**yghJ (Putative lipoprotein AcfD homolog) in Escherichia coli**

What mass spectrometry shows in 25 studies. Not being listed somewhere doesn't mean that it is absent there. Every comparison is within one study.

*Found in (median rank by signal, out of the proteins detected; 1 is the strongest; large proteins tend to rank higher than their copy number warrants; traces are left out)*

* cultured cells (Escherichia coli with Escherichia virus T7): no. 410 of 2700 (1 study)
* cultured cells: no. 870 of 2000 (18 studies, middle half 700 to 1200)

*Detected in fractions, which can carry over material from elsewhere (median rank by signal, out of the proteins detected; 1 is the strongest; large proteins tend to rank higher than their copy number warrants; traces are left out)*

* cultured cells, membrane vesicles, gradient fraction 2: no. 120 of 760 (1 study)
* cultured cells, membrane vesicles, gradient fraction 3: no. 240 of 1600 (1 study)
* cultured cells, membrane vesicles, gradient fraction 6: no. 270 of 2000 (1 study)
* cultured cells, 50S ribosomal particles: no. 180 of 860 (1 study)
* cultured cells, membrane vesicles, gradient fraction 5: no. 280 of 2000 (1 study)
* cultured cells, membrane vesicles, gradient fraction 4: no. 300 of 2000 (1 study)
* cultured cells, membrane vesicles: no. 260 of 1500 (1 study)
* cultured cells, membrane vesicles, gradient fraction 7: no. 300 of 2000 (1 study)
* cultured cells, membranes: no. 310 of 2000 (1 study)
* cultured cells, membrane vesicles, gradient fraction 8: no. 320 of 2000 (1 study)
* cultured cells, membrane vesicles, gradient fraction 11: no. 350 of 1900 (1 study)
* cultured cells, 30S ribosomal particles: no. 270 of 1000 (1 study)
* cultured cells, 40S particles: no. 290 of 1000 (1 study)

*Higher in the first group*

* 90 min outgrowth vs stationary phase (0 min) [Escherichia coli K-12 cells growing in LB]: 3.7× (n=2)
* hfq deletion vs wild type [Escherichia coli K-12 MG1655 cells grown in Gutnick minimal medium and nitrogen-starved for 24 h]: 1.4× (n=3)
* glucose plus casamino acids vs glucose only, strain LY177 [Escherichia coli cells grown in M9 minimal medium]: quantified only in LY177 CAA (n=3)

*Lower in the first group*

* rpoB H526Y mutant vs wild type [Escherichia coli MG1655 cultures grown to mid-log phase]: 2.4× (n=3)
* sdsR deletion vs wild type [Escherichia coli K-12 MG1655 cells grown in Gutnick minimal medium and nitrogen-starved for 24 h]: 1.3× (n=3)
* lon E240K suppressor vs rnpA49 parent, both at 30 C [Escherichia coli K-12 MG1655 cultures]: 1.6× (n=2)
* tolC ybjP double deletion vs wild type, exponential phase [Escherichia coli BW25113 cells grown in Mueller Hinton broth, exponential phase]: quantified only in WT exponential (n=3)

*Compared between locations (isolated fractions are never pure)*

* Tris/Triton X-100-soluble fraction vs Tris-soluble fraction [Escherichia coli K-12 MG1655 cells grown in LB to early stationary phase]: quantified only in Triton-soluble (n=3)